**Danio rerio srbd1 (S1 RNA-binding domain-containing protein 1 isoform X1) [A0A8M9QFT1]**

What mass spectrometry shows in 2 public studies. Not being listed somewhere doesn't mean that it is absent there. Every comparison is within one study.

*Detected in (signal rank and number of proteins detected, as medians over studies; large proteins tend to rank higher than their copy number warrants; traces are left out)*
- sperm  no. 1100 of 4700 (1 study)
- PAC2 cells  no. 4100 of 6400 (1 study)

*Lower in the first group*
- zebrafish PAC2 embryonic cell line cultured cells; day 28 (late stationary phase) vs day 4 (early exponential phase): 1.6-fold (n=3)